**Dmel\CG6607 (AT25567p), Drosophila melanogaster**

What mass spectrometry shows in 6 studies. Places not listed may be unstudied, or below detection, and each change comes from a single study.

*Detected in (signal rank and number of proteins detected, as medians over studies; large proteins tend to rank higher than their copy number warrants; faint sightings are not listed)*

prepupa: rank 2500 of 6900 (1 study)
head: rank 2500 of 5300 (3 studies, 2300 to 3200)
larva: rank 2500 of 5000 (1 study)
S2R+ cells: rank 2800 of 4200 (1 study)

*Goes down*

POLγ exonuclease-deficient mtDNA mutator vs tamas wild-type control — fat body of third instar Drosophila melanogaster larvae — 2-fold (n=4)